Cricetulus griseus I79_019518 Calcium-transporting ATPase [G3I7M5]

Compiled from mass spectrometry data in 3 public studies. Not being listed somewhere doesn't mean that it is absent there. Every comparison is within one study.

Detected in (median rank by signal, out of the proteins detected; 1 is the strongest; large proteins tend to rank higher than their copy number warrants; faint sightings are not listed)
- CHO-K1GS cells  rank 700 of 4700 (1 study)
- CHO-K1 cells  rank 730 of 5000 (2 studies, 690 to 780)

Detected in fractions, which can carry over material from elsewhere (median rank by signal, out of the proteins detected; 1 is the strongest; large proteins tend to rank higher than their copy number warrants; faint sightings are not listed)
- CHO cells, subcellular fractions pooled  rank 800 of 4600 (1 study)